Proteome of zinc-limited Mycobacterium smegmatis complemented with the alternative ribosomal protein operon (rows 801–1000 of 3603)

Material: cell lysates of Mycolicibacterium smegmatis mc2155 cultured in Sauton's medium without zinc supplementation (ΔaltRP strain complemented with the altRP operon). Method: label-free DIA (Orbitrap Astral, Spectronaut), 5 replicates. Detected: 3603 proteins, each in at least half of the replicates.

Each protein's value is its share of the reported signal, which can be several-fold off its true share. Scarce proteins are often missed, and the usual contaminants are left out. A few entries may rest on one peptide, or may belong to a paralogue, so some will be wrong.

Glutamate 5-kinase (proB) [A0R148]: 170 ppm; Putative S-adenosyl-L-methionine-dependent methyltransferase MSMEG_0095/MSMEI_0092 (MSMEG_0095) [A0QNM2]: 170 ppm; Phosphoribosylformylglycinamidine cyclo-ligase (purM) [A0R4D8]: 170 ppm; Intracellular chorismate mutase (MSMEG_5536) [A0R3N5]: 170 ppm; Conserved protein (MSMEG_2999) [A0QWM9]: 170 ppm; 3-isopropylmalate dehydratase small subunit (leuD) [A0QUZ0]: 170 ppm; Putative O-methyltransferase MSMEG_5073/MSMEI_4947 (MSMEG_5073) [A0R2D5]: 170 ppm; Acyl-CoA dehydrogenase (MSMEG_2080) [A0QU53]: 170 ppm; ABC-type molybdenum transport system, ATPase component/photorepair protein PhrA (MSMEG_3215) [A0QX91]: 170 ppm.
ParB-like partition proteins (MSMEG_6938) [A0R7J3]: 170 ppm; Threonine synthase (thrC) [A0R220]: 170 ppm; 3'(2'),5-bisphosphonucleoside 3'(2')-phosphohydrolase (MSMEG_4190) [A0QZY1]: 160 ppm; Glutamyl-tRNA(Gln) amidotransferase subunit A (MSMEG_3970) [A0QZC2]: 160 ppm; Large ribosomal subunit protein bL33B (rpmG2) [A0R551]: 160 ppm; Acid stress chaperone HdeA (MSMEG_1076) [A0QRD4]: 160 ppm; Arginine deiminase (arcA) [A0R3F0]: 160 ppm; HpcE protein (MSMEG_2007) [A0QTY3]: 160 ppm; Antar domain protein (MSMEG_6741) [A0R711]: 160 ppm.
Coproporphyrinogen III oxidase (hemG) [A0QW24]: 160 ppm; Short chain alcohol dehydrogenase (MSMEG_5053) [A0R2B5]: 160 ppm; Transcriptional regulator, XRE family protein (MSMEG_0918) [A0QQY3]: 160 ppm; Lipolytic enzyme, G-D-S-L (MSMEG_6317) [A0R5U7]: 160 ppm; ABC transporter, ATP-binding protein (MSMEG_6309) [A0R5T8]: 160 ppm; Transcriptional regulatory protein PadR (MSMEG_0469) [A0QPP3]: 160 ppm; Protein translocase subunit SecA 1 (secA1) [P71533]: 160 ppm; Pyruvate dehydrogenase (MSMEG_5593) [A0R3U0]: 160 ppm; L-threonine aldolase, low-specificity (ltaE) [A0R0N9]: 160 ppm.
Carboxylic ester hydrolase (MSMEG_6303) [A0R5T4]: 160 ppm; Amidophosphoribosyltransferase (purF) [A0R4E0]: 160 ppm; Homoserine O-acetyltransferase (MSMEG_6772) [A0R742]: 160 ppm; Glucosidase (MSMEG_0502) [A0QPS6]: 160 ppm; ABC transport protein, ATP-binding subunit (MSMEG_6052) [A0R537]: 160 ppm; Deoxyuridine 5'-triphosphate nucleotidohydrolase (dut) [A0QW08]: 160 ppm; Transcriptional regulator, Crp/Fnr family protein (MSMEG_0539) [A0QPW2]: 160 ppm; Ribose-5-phosphate isomerase B (MSMEG_4684) [A0R1A7]: 160 ppm; Cys-tRNA(Pro)/Cys-tRNA(Cys) deacylase (ybaK) [A0QTP1]: 160 ppm.
Transcription-repair-coupling factor (mfd) [A0R3C5]: 160 ppm; Glycerol dehydratase large subunit (MSMEG_1547) [A0QSP1]: 160 ppm; DNA 3'-5' helicase (MSMEG_1255) [A0QRV8]: 160 ppm; Rmt3 protein (MSMEG_0391) [A0QPG6]: 160 ppm; Phosphoglucomutase/phosphomannomutase (MSMEG_1695) [A0QT33]: 150 ppm; ABC1 family protein (MSMEG_1353) [A0QS52]: 150 ppm; Glucose-1-phosphate thymidylyltransferase (rmlA) [A0QPF9]: 150 ppm; GntR-family protein transcriptional regulator (MSMEG_0535) [A0QPV8]: 150 ppm; Formyltetrahydrofolate deformylase (purU) [A0QUG6]: 150 ppm.
Alanine and proline-rich secreted protein Apa (MSMEG_3618) [A0QYD3]: 150 ppm; UDP-N-acetylglucosamine--N-acetylmuramyl-(pentapeptide) pyrophosphoryl-undecaprenol N-acetylglucosamine transferase (murG) [A0R016]: 150 ppm; Histidine N-alpha-methyltransferase (egtD) [A0R5M8]: 150 ppm; phosphoserine phosphatase (serB) [A0QRA0]: 150 ppm; Cyclopropane-fatty-acyl-phospholipid synthase (MSMEG_6284) [A0R5R5]: 150 ppm; Glutaryl-CoA dehydrogenase (MSMEG_6686) [A0R6V6]: 150 ppm; Xanthine dehydrogenase (MSMEG_0743) [A0QQG1]: 150 ppm; Mannose-binding lectin (MSMEG_3662) [A0QYH7]: 150 ppm; Trypsin (MSMEG_6289) [A0R5R9]: 150 ppm.
ESX-1 secretion-associated protein EspA/EspE-like domain-containing protein (MSMEG_5089) [A0R2F1]: 150 ppm; tRNA adenosine deaminase (MSMEG_6328) [A0R5V7]: 150 ppm; Diaminopimelate epimerase (dapF) [A0QVY0]: 150 ppm; Uncharacterized protein (MSMEG_1884) [A0QTL2]: 150 ppm; Glutamine-binding periplasmic protein/glutamine transport system permease protein (MSMEG_6307) [A0R5T7]: 150 ppm; Cytochrome bc1 complex Rieske iron-sulfur subunit (MSMEG_4262) [A0R051]: 150 ppm; Ectoine/hydroxyectoine ABC transporter solute-binding protein (ehuB) [A0R373]: 150 ppm; Trehalose monomycolate exporter MmpL3 (mmpL3) [A0QP27]: 150 ppm; Modulator of DNA gyrase (MSMEG_4464) [A0R0P9]: 150 ppm.
GTPase Der (der) [A0QYP9]: 150 ppm; Polyketide cyclase / dehydrase and lipid transport (MSMEG_4252) [A0R041]: 150 ppm; 4-hydroxybenzoyl-CoA thioesterase (MSMEG_3534) [A0QY49]: 150 ppm; NADPH-dependent fmn reductase (MSMEG_2800) [A0QW43]: 150 ppm; Alcohol dehydrogenase, class IV (MSMEG_1392) [A0QS90]: 150 ppm; DUF3830 domain-containing protein (MSMEG_2498) [A0QV99]: 150 ppm; RNA polymerase-binding protein RbpA (rbpA) [A0QZ11]: 150 ppm; Enoyl-CoA hydratase/isomerase (MSMEG_4299) [A0R088]: 150 ppm; Response regulator MprA (mprA) [A0R3I8]: 150 ppm.
Ferredoxin-dependent glutamate synthase 1 (MSMEG_3225) [A0QXA1]: 150 ppm; Base excision DNA repair protein, HhH-GPD family protein (MSMEG_5156) [A0R2L4]: 150 ppm; Acetyl-CoA acetyltransferase (MSMEG_3608) [A0QYC3]: 150 ppm; UDP-N-acetylmuramoylalanine--D-glutamate ligase (murD) [A0R018]: 150 ppm; NAD/mycothiol-dependent formaldehyde dehydrogenase (MSMEG_4340) [A0R0C7]: 150 ppm; ECF RNA polymerase sigma factor SigH (sigH) [A0QTP2]: 150 ppm; Topoisomerase subunit TopoN (topoN) [A0QPN2]: 150 ppm; UPF0182 protein MSMEG_1959/MSMEI_1915 (MSMEG_1959) [A0QTT7]: 150 ppm; aldehyde dehydrogenase (NAD(+)) (MSMEG_1762) [A0QT96]: 150 ppm.
Metallo-beta-lactamase superfamily protein, putative (MSMEG_6278) [A0R5Q9]: 150 ppm; Serine/threonine-protein kinase PknE, putative (MSMEG_1215) [A0QRR9]: 150 ppm; Polyphosphate kinase 2 superfamily protein (MSMEG_0915) [A0QQY0]: 140 ppm; Deoxyribose-phosphate aldolase (deoC) [A0QQY7]: 140 ppm; L-asparaginase (MSMEG_3173) [A0QX50]: 140 ppm; 3-hydroxyisobutyrate dehydrogenase family protein (MSMEG_5884) [A0R4M2]: 140 ppm; Acyl-CoA synthase (MSMEG_3767) [A0QYS3]: 140 ppm; Formamidase (MSMEG_4367) [A0R0F4]: 140 ppm; UPF0434 protein MSMEG_3764 (MSMEG_3764) [A0QYS1]: 140 ppm.
tRNA (adenine(58)-N(1))-methyltransferase TrmI (MSMEG_3906) [A0QZ58]: 140 ppm; GTPase HflX (hflX) [A0QVY1]: 140 ppm; Bifunctional F420 biosynthesis protein FbiB (fbiB) [A0QTG1]: 140 ppm; Nicotinate-nucleotide--dimethylbenzimidazole phosphoribosyltransferase (cobT) [A0R064]: 140 ppm; AMP-binding enzyme, putative (MSMEG_0131) [A0QNQ9]: 140 ppm; Oxidoreductase, zinc-binding dehydrogenase family protein (MSMEG_0097) [A0QNM5]: 140 ppm; Ferritin BfrB (bfrB) [A0R647]: 140 ppm; Mycothiol S-conjugate amidase (mca) [A0R2W9]: 140 ppm; Cysteine--tRNA ligase (cysS) [A0R558]: 140 ppm.
Prephenate dehydratase (pheA) [A0R643]: 140 ppm; Octanoyltransferase (lipB) [A0R074]: 140 ppm; protein-glutamate O-methyltransferase (cheR) [A0R3Q0]: 140 ppm; ATP-dependent DNA helicase (pcrA) [A0R3N3]: 140 ppm; Transcriptional regulator, TetR family protein (MSMEG_1010) [A0QR73]: 140 ppm; SAM-dependent methyltransferase (MSMEG_3430) [A0QXU6]: 140 ppm; Short-chain dehydrogenase/reductase SDR (MSMEG_2019) [A0QTZ4]: 140 ppm; Possible inv protein (MSMEG_3477) [A0QXZ3]: 140 ppm; Naphthoate synthase (menB) [A0QZQ8]: 140 ppm.
Oxidoreductase YdbC (MSMEG_6730) [A0R6Z9]: 140 ppm; Protein translocase subunit SecD (secD) [A0QWJ2]: 140 ppm; Acyl-CoA dehydrogenase (MSMEG_2205) [A0QUH1]: 140 ppm; Dehydrogenase (MSMEG_1794) [A0QTC7]: 140 ppm; Macrolide-transport ATP-binding protein abc transporter (MSMEG_3768) [A0QYS4]: 140 ppm; Glycine/D-amino acid oxidase (MSMEG_6471) [A0R696]: 140 ppm; Phosphoglycerate mutase (MSMEG_4305) [A0R094]: 140 ppm; Rhamnose catabolism operon transcriptional regulator (MSMEG_0592) [A0QQ15]: 140 ppm; Enoyl-CoA hydratase/isomerase family protein (MSMEG_1739) [A0QT74]: 140 ppm.
Probable monoacyl phosphatidylinositol tetramannoside-binding protein LpqW (MSMEG_5130) [A0R2I8]: 140 ppm; Maltokinase (mak) [A0R6D9]: 140 ppm; ATP binding protein (MSMEG_6485) [A0R6B0]: 140 ppm; Purine nucleoside phosphorylase (MSMEG_1701) [A0QT39]: 140 ppm; Deoxyguanosinetriphosphate triphosphohydrolase-like protein (dgt) [O52199]: 140 ppm; Pyridoxal 5'-phosphate synthase subunit PdxS (pdxS) [A0QWG8]: 140 ppm; 4-diphosphocytidyl-2-C-methyl-D-erythritol kinase (ispE) [A0R3D7]: 140 ppm; proton-translocating NAD(P)(+) transhydrogenase (pntA) [A0QNN8]: 140 ppm; Monooxygenase (MSMEG_4083) [A0QZM7]: 140 ppm.
protein-serine/threonine phosphatase (MSMEG_0033) [A0QNG5]: 130 ppm; Condensation domain protein (MSMEG_0409) [A0QPI4]: 130 ppm; Ion-transporting ATPase (MSMEG_6195) [A0R5H6]: 130 ppm; Alkylhydroperoxidase AhpD core (MSMEG_5319) [A0R327]: 130 ppm; Coenzyme A transferase, subunit A (MSMEG_6002) [A0R4Z0]: 130 ppm; Aminoglycoside phosphotransferase (MSMEG_0270) [A0QP47]: 130 ppm; Hemophore-related protein (MSMEG_4804) [A0R1M2]: 130 ppm; Uncharacterized protein (MSMEG_0882) [A0QQU7]: 130 ppm; Secreted protein (MSMEG_6180) [A0R5G2]: 130 ppm.
4-aminobutyrate transaminase (gabT) [A0QWJ0]: 130 ppm; Aldehyde dehydrogenase (MSMEG_2597) [A0QVJ6]: 130 ppm; Uncharacterized protein (MSMEG_1783) [A0QTB7]: 130 ppm; Luciferase-like domain-containing protein (MSMEG_1475) [A0QSG9]: 130 ppm; Selenide, water dikinase (selD) [A0QTI1]: 130 ppm; 2-deoxy-D-gluconate 3-dehydrogenase (MSMEG_3379) [A0QXP6]: 130 ppm; Cystathionine beta-synthase (MSMEG_5270) [A0R2X8]: 130 ppm; VWFA domain-containing protein (MSMEG_3149) [A0QX26]: 130 ppm; Oxidoreductase (MSMEG_2516) [A0QVB6]: 130 ppm.
Small ribosomal subunit protein bS18A (rpsR1) [A0R549]: 130 ppm; Membrane protein (MSMEG_0750) [A0QQG9]: 130 ppm; ATP-dependent dethiobiotin synthetase BioD (bioD) [A0QX66]: 130 ppm; L-glutamate gamma-semialdehyde dehydrogenase (pruA) [A0R2H8]: 130 ppm; MaoC like domain protein (MSMEG_0371) [A0QPE6]: 130 ppm; 5'-3' exonuclease (MSMEG_3883) [A0QZ36]: 130 ppm; Conserved domain protein (MSMEG_3170) [A0QX47]: 130 ppm; Alpha oxoglutarate ferredoxin oxidoreductase, beta subunit (orB) [A0R170]: 130 ppm; 4-amino-4-deoxychorismate lyase (MSMEG_5795) [A0R4D5]: 130 ppm.
Alcohol dehydrogenase, zinc-binding (MSMEG_5778) [A0R4B9]: 130 ppm; Stress responsive A/B Barrel Domain superfamily protein (MSMEG_2010) [A0QTY6]: 130 ppm; PemK-like protein (MSMEG_4558) [A0R0Z0]: 130 ppm; Epoxide hydrolase (MSMEG_5658) [A0R403]: 130 ppm; Long-chain specific acyl-CoA dehydrogenase (MSMEG_5197) [A0R2Q5]: 130 ppm; Palmitoyl-CoA hydrolase (MSMEG_6208) [A0R5I9]: 130 ppm; SIMPL domain-containing protein (MSMEG_6215) [A0R5J6]: 130 ppm; HTH-type transcriptional regulator MSMEG_5174/MSMEI_5040 (MSMEG_5174) [A0R2N2]: 130 ppm; Mov34/MPN/PAD-1 family protein (MSMEG_4907) [A0R1X4]: 130 ppm.
Lipoprotein Lpps (MSMEG_0233) [A0QP10]: 130 ppm; Ethyl tert-butyl ether degradation protein EthD (MSMEG_0282) [A0QP59]: 130 ppm; Ribosyldihydronicotinamide dehydrogenase (Quinone) (MSMEG_0284) [A0QP61]: 130 ppm; D-mannonate oxidoreductase (MSMEG_5576) [A0R3S3]: 130 ppm; DEAD/DEAH box helicase (MSMEG_3885) [A0QZ38]: 130 ppm; Transcriptional regulator, LacI family protein (MSMEG_0491) [A0QPR6]: 130 ppm; CopY family transcriptional regulator (MSMEG_0230) [A0QP07]: 130 ppm; Ribonucleoside-diphosphate reductase subunit beta (MSMEG_1033) [A0QR94]: 130 ppm; Putative S-adenosyl-L-methionine-dependent methyltransferase MSMEG_1482/MSMEI_1446 (MSMEG_1482) [A0QSH6]: 130 ppm.
Peptide synthetase (MSMEG_0400) [A0QPH5]: 130 ppm; Amidase (MSMEG_1090) [A0QRE7]: 130 ppm; Putative glutamate--cysteine ligase 2-3 (MSMEG_5590) [A0R3T8]: 130 ppm; Conserved secreted protein (MSMEG_5504) [A0R3K4]: 130 ppm; Hercynine oxygenase (egtB) [A0R5N0]: 130 ppm; Thiamine-binding protein domain-containing protein (MSMEG_0231) [A0QP08]: 120 ppm; Band 7 protein (MSMEG_3155) [A0QX32]: 120 ppm; Polyphosphate glucokinase (MSMEG_2760) [A0QW03]: 120 ppm; 2-succinyl-5-enolpyruvyl-6-hydroxy-3-cyclohexene-1-carboxylate synthase (menD) [A0QRG5]: 120 ppm.
ABC transporter, ATP-binding subunit (MSMEG_3119) [A0QWZ6]: 120 ppm; ABC transporter, ATP-binding protein (MSMEG_1642) [A0QSY1]: 120 ppm; Uncharacterized protein (MSMEG_6158) [A0R5E0]: 120 ppm; Trans-aconitate 2-methyltransferase (MSMEG_0629) [A0QQ52]: 120 ppm; Zinc-binding oxidoreductase (MSMEG_5762) [A0R4A3]: 120 ppm; SnoaL-like domain-containing protein (MSMEG_1434) [A0QSC8]: 120 ppm; Methylmalonyl-CoA carboxyltransferase 12S subunit (MSMEG_6577) [A0R6K1]: 120 ppm; Thiamine-phosphate synthase (thiE) [A0QQK7]: 120 ppm; Sulfate adenylyltransferase subunit 2 (cysD) [A0R242]: 120 ppm.
Endo-type 6-aminohexanoate oligomer hydrolase (MSMEG_4908) [A0R1X5]: 120 ppm; Transmembrane protein (MSMEG_3685) [A0QYK0]: 120 ppm; Glycosyl transferase, group 2 family protein, putative (MSMEG_4732) [A0R1F3]: 120 ppm; Dihydroxyacetone kinase, L subunit (MSMEG_2122) [A0QU92]: 120 ppm; Choloylglycine hydrolase, putative (MSMEG_5454) [A0R3F5]: 120 ppm; Haemophore haem-binding domain-containing protein (MSMEG_0243) [A0QP20]: 120 ppm; DNA-binding response regulator, LuxR family protein (MSMEG_3240) [A0QXB5]: 120 ppm; ATP-dependent Clp protease ATP-binding subunit ClpX (clpX) [A0R196]: 120 ppm; Non-ribosomal peptide synthase (MSMEG_0401) [A0QPH6]: 120 ppm.
Sulfurtransferase (MSMEG_3238) [A0QXB3]: 120 ppm; Malyl-CoA lyase (MSMEG_5064) [A0R2C6]: 120 ppm.